Saccharomyces cerevisiae Sphingoid long chain base kinase 4 (LCB4) [Q12246]

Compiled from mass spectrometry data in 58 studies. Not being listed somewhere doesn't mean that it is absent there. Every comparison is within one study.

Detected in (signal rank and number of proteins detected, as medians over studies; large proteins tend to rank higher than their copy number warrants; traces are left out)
• cultured cells: no. 1700 of 3500 (48 studies, middle half 1300 to 2000)

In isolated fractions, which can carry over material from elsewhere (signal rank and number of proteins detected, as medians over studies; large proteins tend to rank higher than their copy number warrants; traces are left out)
• cultured cells, vacuolar membrane: no. 250 of 2600 (1 study)
• cultured cells, vacuoles: no. 320 of 2100 (1 study)
• cultured cells, carbonate-washed membranes: no. 500 of 2900 (1 study)
• cultured cells, ER membranes, Rtn1 immunoisolation: no. 460 of 2300 (1 study)
• cultured cells, ER membranes, Elo3 immunoisolation: no. 470 of 2100 (1 study)
• cultured cells, insoluble fraction: no. 640 of 3000 (2 studies, 560 to 710)
• cultured cells, crude membranes: no. 700 of 3500 (1 study)
• cultured cells, 12,000 g pellet: no. 860 of 3600 (1 study)
• cultured cells, nucleus: no. 860 of 3400 (1 study)
• cultured cells, 6,000 g pellet: no. 980 of 4000 (1 study)

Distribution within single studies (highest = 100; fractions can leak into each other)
• fractions of cultured cells: ER membranes, Rtn1 immunoisolation 100, carbonate-washed membranes 94, crude membranes 70, whole 36
• fractions of cultured cells: 6,000 g pellet 100, 12,000 g pellet 92, 1,000 g pellet 90, 3,000 g pellet 88, down to 78,000 g pellet 8

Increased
• antimycin A vs no antimycin A, 20 h glucose starvation, in haploid Saccharomyces cerevisiae cells grown in SCD medium: 1.8-fold (n=4)

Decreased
• glucose starvation in SC medium for 20 h vs exponential growth in glucose medium, in haploid Saccharomyces cerevisiae cells grown in SCD medium: 1.7-fold (n=4)
• prior heat shock vs no heat shock, 1 h glucose starvation, in haploid Saccharomyces cerevisiae cells grown in SCD medium: 1.6-fold (n=4)
• prior heat shock vs no heat shock, 20 h glucose starvation, in haploid Saccharomyces cerevisiae cells grown in SCD medium: 1.9-fold (n=4)

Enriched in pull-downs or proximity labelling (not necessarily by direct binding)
• His-Hsc82 pull-down vs untagged strain pull-down, in cobalt-affinity pull-downs from UV-irradiated Saccharomyces cerevisiae W303 cells: quantified only in His-Hsc82 WT (n=3)
• His-Hsp90-Bpa pull-down vs untagged strain pull-down, in cobalt-affinity pull-downs from UV-irradiated Saccharomyces cerevisiae W303 cells: quantified only in Hsp90-Bpa (n=3)
• ALFA-tagged Lcb1 pull-down vs untagged control pull-down, in anti-ALFA pull-downs from Saccharomyces cerevisiae cells: 2.1-fold (n=3)
• ALFA-tagged Lcb1 lacking transmembrane helix 1 pull-down vs untagged control pull-down, in anti-ALFA pull-downs from Saccharomyces cerevisiae cells: 8.3-fold (n=3)

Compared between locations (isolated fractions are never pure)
• Elo3-isolated ER membranes vs whole cell lysate, in Saccharomyces cerevisiae cells expressing Elo3 bait grown in SCD complete medium: 4.3-fold higher (n=3)
• Rtn1-isolated ER membranes vs whole cell lysate, in Saccharomyces cerevisiae cells expressing Rtn1 bait grown in SCD complete medium: 3.9-fold higher (n=3)

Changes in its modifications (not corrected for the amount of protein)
• S120 phosphorylation (Q12246): starvation vs exponential growth, in Saccharomyces cerevisiae BY4741 cells: 4.7-fold lower (n=2)
• S131 phosphorylation (Q12246): nitrogen starvation vs exponential growth, wild type, in Saccharomyces cerevisiae wild-type cells grown in synthetic dextrose complete medium: 2.4-fold higher (n=6)
• S150 phosphorylation (Q12246): 8 days of starvation vs exponential growth, both untreated, in Saccharomyces cerevisiae cells grown in SD medium: quantified only in day 8 untreated (n=3)
• S154 phosphorylation (Q12246): 8 days of starvation vs exponential growth, both untreated, in Saccharomyces cerevisiae cells grown in SD medium: quantified only in exponential untreated (n=3)
• S158 phosphorylation (Q12246): starvation vs exponential growth, in Saccharomyces cerevisiae BY4741 cells: 2.9-fold lower (n=2)
• S451 and/or S455 phosphorylation (Q12246): starvation vs exponential growth, in Saccharomyces cerevisiae BY4741 cells: 2-fold lower (n=2)
• S454 phosphorylation (Q12246): starvation vs exponential growth, in Saccharomyces cerevisiae BY4741 cells: 4.1-fold higher (n=2)
• S460 phosphorylation (Q12246): nitrogen starvation vs exponential growth, wild type, in Saccharomyces cerevisiae wild-type cells grown in synthetic dextrose complete medium: 3.2-fold higher (n=6)
• T468 phosphorylation (Q12246): starvation vs exponential growth, in Saccharomyces cerevisiae BY4741 cells: 4.1-fold higher (n=2)